== Bacteroides thetaiotaomicron BT_0306, Outer membrane protein oprM ==

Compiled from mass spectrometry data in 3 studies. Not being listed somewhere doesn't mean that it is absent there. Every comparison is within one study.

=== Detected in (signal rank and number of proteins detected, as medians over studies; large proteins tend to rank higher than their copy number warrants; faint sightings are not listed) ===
- cultured cells: no. 1300 of 2200 (1 study)

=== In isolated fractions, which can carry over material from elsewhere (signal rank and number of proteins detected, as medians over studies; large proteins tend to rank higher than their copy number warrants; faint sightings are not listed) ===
- cultured cells, membranes: no. 440 of 3200 (1 study)

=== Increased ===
- outer membrane vesicles from cultures of Bacteroides thetaiotaomicron VPI-5482 | glucose-6-phosphate dehydrogenase (BT1221) deletion vs wild type | quantified only in G6PDH deletion (n=5)
- whole cells of Bacteroides thetaiotaomicron VPI-5482 | BT1221 (G6PDH) deletion vs wild type | 2.2× (n=6)
- whole cells of Bacteroides thetaiotaomicron VPI-5482 | rokA (glucokinase) deletion vs wild type | 1.6× (n=5)